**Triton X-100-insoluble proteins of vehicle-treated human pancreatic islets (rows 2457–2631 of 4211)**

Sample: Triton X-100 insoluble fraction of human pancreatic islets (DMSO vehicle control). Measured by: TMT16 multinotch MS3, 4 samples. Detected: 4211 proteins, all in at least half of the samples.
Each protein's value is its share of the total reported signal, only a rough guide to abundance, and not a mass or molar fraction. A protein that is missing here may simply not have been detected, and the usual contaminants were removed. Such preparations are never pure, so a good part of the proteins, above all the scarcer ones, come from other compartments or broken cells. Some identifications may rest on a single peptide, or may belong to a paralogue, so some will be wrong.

  VWA7 (von Willebrand factor A domain-containing protein 7)  17 ppm, annotated in: secreted
  SH3GL2 (Endophilin-A1)  17 ppm, annotated in: cytoplasm and membrane
  NARS1 (Asparagine--tRNA ligase, cytoplasmic)  17 ppm, annotated in: cytoplasm
  C1GALT1C1 (C1GALT1-specific chaperone 1)  17 ppm, annotated in: membrane
  B4GALT4 (Beta-1,4-galactosyltransferase 4)  17 ppm, annotated in: Golgi and secreted
  MEST (Mesoderm-specific transcript homolog protein)  17 ppm, annotated in: endoplasmic reticulum
  QDPR (Dihydropteridine reductase)  17 ppm
  OS9 (Protein OS-9)  17 ppm, annotated in: endoplasmic reticulum
  CHMP1A (Charged multivesicular body protein 1a)  17 ppm, annotated in: cytoplasm and endosome membrane
  ZMYM2 (Zinc finger MYM-type protein 2)  17 ppm, annotated in: nucleus
  CELF3 (CUGBP Elav-like family member 3)  17 ppm, annotated in: nucleus and cytoplasm
  RPP30 (Ribonuclease P protein subunit p30)  17 ppm, annotated in: nucleus and nucleolus
  MISP3 (Uncharacterized protein MISP3)  17 ppm
  JCAD (Junctional cadherin 5-associated protein)  17 ppm, annotated in: cell junction and adherens junction
  TMEM63B (Mechanosensitive cation channel TMEM63B)  17 ppm, annotated in: cell membrane and endoplasmic reticulum
  PLGRKT (Plasminogen receptor (KT))  17 ppm, annotated in: cell membrane
  RSU1 (Ras suppressor protein 1)  17 ppm
  MRPL16 (Large ribosomal subunit protein uL16m)  17 ppm, annotated in: mitochondrion
  CAP1 (Adenylyl cyclase-associated protein 1)  17 ppm, annotated in: cell membrane
  NCKAP1 (Nck-associated protein 1)  17 ppm, annotated in: cell membrane and cell projection
  SPTY2D1 (Protein SPT2 homolog)  17 ppm, annotated in: nucleus and nucleolus
  TCF25 (Ribosome quality control complex subunit TCF25)  17 ppm, annotated in: nucleus and cytoplasm
  VEZF1 (Vascular endothelial zinc finger 1)  17 ppm, annotated in: nucleus
  SCFD1 (Sec1 family domain-containing protein 1)  17 ppm, annotated in: cytoplasm and endoplasmic reticulum
  POLB (DNA polymerase beta)  17 ppm, annotated in: nucleus and cytoplasm
  FN3K (Fructosamine-3-kinase)  17 ppm
  POC1B (POC1 centriolar protein homolog B)  17 ppm, annotated in: cytoplasm and cytoskeleton
  MOV10 (Helicase MOV-10)  17 ppm, annotated in: cytoplasm and p-body
  LMF2 (Lipase maturation factor 2)  17 ppm, annotated in: endoplasmic reticulum
  LASP1 (LIM and SH3 domain protein 1)  17 ppm, annotated in: cytoplasm and cell cortex
  KAT6A (Histone acetyltransferase KAT6A)  17 ppm, annotated in: nucleus and nucleolus
  CMSS1 (Protein CMSS1)  17 ppm
  GSTM1 (Glutathione S-transferase Mu 1)  17 ppm, annotated in: cytoplasm
  ALG2 (Alpha-1,3/1,6-mannosyltransferase ALG2)  17 ppm, annotated in: endoplasmic reticulum
  ANXA11 (Annexin A11)  17 ppm, annotated in: cytoplasm and melanosome
  ITPR1 (Inositol 1,4,5-trisphosphate-gated calcium channel ITPR1)  17 ppm, annotated in: endoplasmic reticulum and cytoplasmic vesicle
  UBE2D3 (Ubiquitin-conjugating enzyme E2 D3)  17 ppm, annotated in: cell membrane and endosome membrane
  ETFDH (Electron transfer flavoprotein-ubiquinone oxidoreductase, mitochondrial)  17 ppm, annotated in: mitochondrion
  MAU2 (MAU2 chromatid cohesion factor homolog)  17 ppm, annotated in: nucleus and nucleoplasm
  RSBN1 (Lysine-specific demethylase 9)  17 ppm, annotated in: nucleus
  TNR (Tenascin-R)  17 ppm, annotated in: secreted and extracellular space
  SEC11C (Signal peptidase complex catalytic subunit SEC11C)  16 ppm, annotated in: endoplasmic reticulum
  TARBP1 (tRNA (guanosine(18)-2'-O)-methyltransferase TARBP1)  16 ppm
  BMP1 (Bone morphogenetic protein 1)  16 ppm, annotated in: Golgi and secreted
  MAOB (Amine oxidase [flavin-containing] B)  16 ppm, annotated in: mitochondrion
  RAP1GAP (Rap1 GTPase-activating protein 1)  16 ppm, annotated in: Golgi
  TIMM50 (Mitochondrial import inner membrane translocase subunit TIM50)  16 ppm, annotated in: mitochondrion and nucleus
  RRAGA (Ras-related GTP-binding protein A)  16 ppm, annotated in: cytoplasm and nucleus
  OXCT1 (Succinyl-CoA:3-ketoacid coenzyme A transferase 1, mitochondrial)  16 ppm, annotated in: mitochondrion
  SS18 (Protein SSXT)  16 ppm, annotated in: nucleus
  DNAJC13 (DnaJ homolog subfamily C member 13)  16 ppm, annotated in: early endosome and early endosome membrane
  CPT1A (Carnitine O-palmitoyltransferase 1, liver isoform)  16 ppm, annotated in: mitochondrion
  INTS7 (Integrator complex subunit 7)  16 ppm, annotated in: nucleus and chromosome
  ZNF331 (Zinc finger protein 331)  16 ppm, annotated in: nucleus
  RPA3 (Replication protein A 14 kDa subunit)  16 ppm, annotated in: nucleus
  SRBD1 (S1 RNA-binding domain-containing protein 1)  16 ppm
  BCL7C (B-cell CLL/lymphoma 7 protein family member C)  16 ppm
  SERINC1 (Serine incorporator 1)  16 ppm, annotated in: endoplasmic reticulum
  DNAJA4 (DnaJ homolog subfamily A member 4)  16 ppm, annotated in: membrane
  PNKP (Bifunctional polynucleotide phosphatase/kinase)  16 ppm, annotated in: nucleus and chromosome
  NCOR2 (Nuclear receptor corepressor 2)  16 ppm, annotated in: nucleus
  SPIRE1 (Protein spire homolog 1)  16 ppm, annotated in: cytoplasm and cytoskeleton
  PAG1 (Phosphoprotein associated with glycosphingolipid-enriched microdomains 1)  16 ppm, annotated in: cell membrane
  ANKFY1 (Rabankyrin-5)  16 ppm, annotated in: cytoplasm and endosome membrane
  CSK (Tyrosine-protein kinase CSK)  16 ppm, annotated in: cytoplasm and cell membrane
  PHF1 (PHD finger protein 1)  16 ppm, annotated in: nucleus and cytoplasm
  DCN (Decorin)  16 ppm, annotated in: secreted and extracellular space
  ALDH16A1 (Aldehyde dehydrogenase family 16 member A1)  16 ppm
  PPIF (Peptidyl-prolyl cis-trans isomerase F, mitochondrial)  16 ppm, annotated in: mitochondrion
  PSMB7 (Proteasome subunit beta type-7)  16 ppm, annotated in: cytoplasm and nucleus
  EPB41L4B (Band 4.1-like protein 4B)  16 ppm, annotated in: cytoplasm and cell junction
  USP5 (Ubiquitin carboxyl-terminal hydrolase 5)  16 ppm, annotated in: cytoplasm and stress granule
  B3GNT9 (UDP-GlcNAc:betaGal beta-1,3-N-acetylglucosaminyltransferase 9)  16 ppm, annotated in: Golgi
  ZBTB14 (Zinc finger and BTB domain-containing protein 14)  16 ppm, annotated in: nucleus
  COPZ1 (Coatomer subunit zeta-1)  16 ppm, annotated in: cytoplasm and Golgi
  RNMT (mRNA cap guanine-N(7) methyltransferase)  16 ppm, annotated in: nucleus
  APP (Amyloid-beta precursor protein)  16 ppm, annotated in: cell membrane and membrane
  TRIM25 (E3 ubiquitin/ISG15 ligase TRIM25)  16 ppm, annotated in: cytoplasm and stress granule
  TUSC3 (Dolichyl-diphosphooligosaccharide--protein glycosyltransferase subunit TUSC3)  16 ppm, annotated in: endoplasmic reticulum
  IPO5 (Importin-5)  16 ppm, annotated in: cytoplasm and nucleus
  PKP4 (Plakophilin-4)  16 ppm, annotated in: cell junction and desmosome
  SLX9 (Ribosome biogenesis protein SLX9 homolog)  16 ppm, annotated in: nucleus and nucleolus
  RTN1 (Reticulon-1)  16 ppm, annotated in: endoplasmic reticulum and Golgi
  RHOT2 (Mitochondrial Rho GTPase 2)  16 ppm, annotated in: mitochondrion
  FSTL4 (Follistatin-related protein 4)  16 ppm, annotated in: secreted
  AIP (AH receptor-interacting protein)  16 ppm, annotated in: cytoplasm
  SAP30 (Histone deacetylase complex subunit SAP30)  16 ppm, annotated in: nucleus
  APOA2 (Apolipoprotein A-II)  16 ppm, annotated in: secreted
  HS2ST1 (Heparan sulfate 2-O-sulfotransferase 1)  16 ppm, annotated in: Golgi
  PCLO (Protein piccolo)  16 ppm, annotated in: presynaptic active zone
  DCTN1 (Dynactin subunit 1)  16 ppm, annotated in: cytoplasm and cytoskeleton
  SUGP1 (SURP and G-patch domain-containing protein 1)  16 ppm, annotated in: nucleus
  PLBD2 (Putative phospholipase B-like 2)  16 ppm, annotated in: lysosome
  SEC24C (Protein transport protein Sec24C)  16 ppm, annotated in: cytoplasmic vesicle and copii-coated vesicle membrane
  INTS13 (Integrator complex subunit 13)  16 ppm, annotated in: nucleus and cytoplasm
  ARMCX2 (Armadillo repeat-containing X-linked protein 2)  16 ppm, annotated in: mitochondrion
  EHMT2 (Histone-lysine N-methyltransferase EHMT2)  16 ppm, annotated in: nucleus and chromosome
  HERC2 (E3 ubiquitin-protein ligase HERC2)  16 ppm, annotated in: cytoplasm and cytoskeleton
  LRCH3 (DISP complex protein LRCH3)  16 ppm, annotated in: cytoplasm
  DMTN (Dematin)  15 ppm, annotated in: cytoplasm and cytosol
  WDR77 (Methylosome protein WDR77)  15 ppm, annotated in: nucleus and cytoplasm
  C1orf198 (Uncharacterized protein C1orf198)  15 ppm, annotated in: cytoplasm
  FKBP3 (Peptidyl-prolyl cis-trans isomerase FKBP3)  15 ppm, annotated in: nucleus
  SERPINC1 (Antithrombin-III)  15 ppm, annotated in: secreted and extracellular space
  GSPT1 (Eukaryotic peptide chain release factor GTP-binding subunit ERF3A)  15 ppm
  AMY2A (Pancreatic alpha-amylase)  15 ppm, annotated in: secreted and extracellular space
  GRAMD4 (GRAM domain-containing protein 4)  15 ppm, annotated in: mitochondrion and endoplasmic reticulum
  LAMB3 (Laminin subunit beta-3)  15 ppm, annotated in: secreted and extracellular space
  LAMC3 (Laminin subunit gamma-3)  15 ppm, annotated in: secreted and extracellular space
  GCDH (Glutaryl-CoA dehydrogenase, mitochondrial)  15 ppm, annotated in: mitochondrion
  GIGYF1 (GRB10-interacting GYF protein 1)  15 ppm
  NSMCE4A (Non-structural maintenance of chromosomes element 4 homolog A)  15 ppm, annotated in: nucleus and chromosome
  RPF1 (Ribosome production factor 1)  15 ppm, annotated in: nucleus and nucleolus
  SLC25A20 (Mitochondrial carnitine/acylcarnitine carrier protein)  15 ppm, annotated in: mitochondrion
  SLFN5 (Schlafen family member 5)  15 ppm
  COPS2 (COP9 signalosome complex subunit 2)  15 ppm, annotated in: cytoplasm and nucleus
  RAB11FIP1 (Rab11 family-interacting protein 1)  15 ppm, annotated in: recycling endosome and cytoplasmic vesicle
  MACROD1 (ADP-ribose glycohydrolase MACROD1)  15 ppm, annotated in: nucleus
  C1QL1 (C1q-related factor)  15 ppm, annotated in: secreted
  MFSD10 (Major facilitator superfamily domain-containing protein 10)  15 ppm, annotated in: nucleus and cell membrane
  EIF2A (Eukaryotic translation initiation factor 2A)  15 ppm
  HM13 (Signal peptide peptidase)  15 ppm, annotated in: endoplasmic reticulum and membrane
  VPS26A (Vacuolar protein sorting-associated protein 26A)  15 ppm, annotated in: cytoplasm and endosome membrane
  RIF1 (Telomere-associated protein RIF1)  15 ppm, annotated in: nucleus and chromosome
  EZH1 (Histone-lysine N-methyltransferase EZH1)  15 ppm, annotated in: nucleus
  SPICE1 (Spindle and centriole-associated protein 1)  15 ppm, annotated in: cytoplasm and cytoskeleton
  HIP1 (Huntingtin-interacting protein 1)  15 ppm, annotated in: cytoplasm and nucleus
  DDX19A (ATP-dependent RNA helicase DDX19A)  15 ppm, annotated in: cytoplasm and nucleus
  SGCD (Delta-sarcoglycan)  15 ppm, annotated in: cell membrane and sarcolemma
  VWF (von Willebrand factor)  15 ppm, annotated in: secreted and extracellular space
  MRPS22 (Small ribosomal subunit protein mS22)  15 ppm, annotated in: mitochondrion
  SARDH (Sarcosine dehydrogenase, mitochondrial)  15 ppm, annotated in: mitochondrion
  TSFM (Elongation factor Ts, mitochondrial)  15 ppm, annotated in: mitochondrion
  NAT14 (Probable N-acetyltransferase 14)  15 ppm, annotated in: membrane
  STEEP1 (STING ER exit protein)  15 ppm, annotated in: cytoplasm and endoplasmic reticulum
  SERPINA10 (Protein Z-dependent protease inhibitor)  15 ppm, annotated in: secreted
  DGKE (Diacylglycerol kinase epsilon)  15 ppm, annotated in: membrane and cytoplasm
  EIF4ENIF1 (Eukaryotic translation initiation factor 4E transporter)  15 ppm, annotated in: cytoplasm and p-body
  UTP25 (U3 small nucleolar RNA-associated protein 25 homolog)  15 ppm, annotated in: nucleus and nucleolus
  CCDC59 (Thyroid transcription factor 1-associated protein 26)  15 ppm, annotated in: nucleus
  EDF1 (Endothelial differentiation-related factor 1)  15 ppm, annotated in: cytoplasm and nucleus
  AP1M2 (AP-1 complex subunit mu-2)  15 ppm, annotated in: Golgi and cytoplasmic vesicle
  TAOK2 (Serine/threonine-protein kinase TAO2)  15 ppm, annotated in: cytoplasmic vesicle membrane and cytoplasm
  TRMT10C (tRNA methyltransferase 10 homolog C)  15 ppm, annotated in: mitochondrion
  CUX1 (Homeobox protein cut-like 1)  15 ppm, annotated in: nucleus
  HEXB (Beta-hexosaminidase subunit beta)  15 ppm, annotated in: lysosome and cytoplasmic vesicle
  HSPA12A (Heat shock 70 kDa protein 12A)  15 ppm, annotated in: cytoplasm and nucleus
  DCXR (L-xylulose reductase)  15 ppm, annotated in: membrane
  DNMT3A (DNA (cytosine-5)-methyltransferase 3A)  15 ppm, annotated in: nucleus and chromosome
  HUWE1 (E3 ubiquitin-protein ligase HUWE1)  15 ppm, annotated in: cytoplasm and nucleus
  MYO9B (Unconventional myosin-IXb)  15 ppm, annotated in: cytoplasm and cell cortex
  ALDH5A1 (Succinate-semialdehyde dehydrogenase, mitochondrial)  15 ppm, annotated in: mitochondrion
  SARS2 (Serine--tRNA ligase, mitochondrial)  15 ppm, annotated in: mitochondrion
  UQCC5 (Ubiquinol-cytochrome c reductase complex assembly factor 5)  15 ppm, annotated in: mitochondrion
  RABL6 (Rab-like protein 6)  15 ppm, annotated in: cytoplasm and nucleus
  LMCD1 (LIM and cysteine-rich domains protein 1)  15 ppm, annotated in: cytoplasm and nucleus
  COP1 (E3 ubiquitin-protein ligase COP1)  15 ppm, annotated in: nucleus and cytoplasm
  MED1 (Mediator of RNA polymerase II transcription subunit 1)  14 ppm, annotated in: nucleus
  HAPLN4 (Hyaluronan and proteoglycan link protein 4)  14 ppm, annotated in: secreted and extracellular space
  FGG (Fibrinogen gamma chain)  14 ppm, annotated in: secreted
  SRC (Proto-oncogene tyrosine-protein kinase Src)  14 ppm, annotated in: cell membrane and mitochondrion
  CC2D1A (Coiled-coil and C2 domain-containing protein 1A)  14 ppm, annotated in: cytoplasm and nucleus
  PTGES2 (Prostaglandin E synthase 2)  14 ppm, annotated in: Golgi and cytoplasm
  RREB1 (Ras-responsive element-binding protein 1)  14 ppm, annotated in: nucleus
  TEFM (Transcription elongation factor, mitochondrial)  14 ppm, annotated in: mitochondrion
  SORL1 (Sortilin-related receptor)  14 ppm, annotated in: Golgi and endosome membrane
  ZC3HC1 (Zinc finger C3HC-type protein 1)  14 ppm, annotated in: nucleus
  CWC25 (Pre-mRNA-splicing factor CWC25 homolog)  14 ppm, annotated in: nucleus
  GATAD2B (Transcriptional repressor p66-beta)  14 ppm, annotated in: nucleus and chromosome
  EIF3J (Eukaryotic translation initiation factor 3 subunit J)  14 ppm, annotated in: cytoplasm
  CD47 (Leukocyte surface antigen CD47)  14 ppm, annotated in: cell membrane
  ZBTB45 (Zinc finger and BTB domain-containing protein 45)  14 ppm, annotated in: nucleus
  LARP4 (La-related protein 4)  14 ppm, annotated in: cytoplasm and stress granule
  NCKIPSD (NCK-interacting protein with SH3 domain)  14 ppm, annotated in: nucleus
  MMRN2 (Multimerin-2)  14 ppm, annotated in: secreted and extracellular space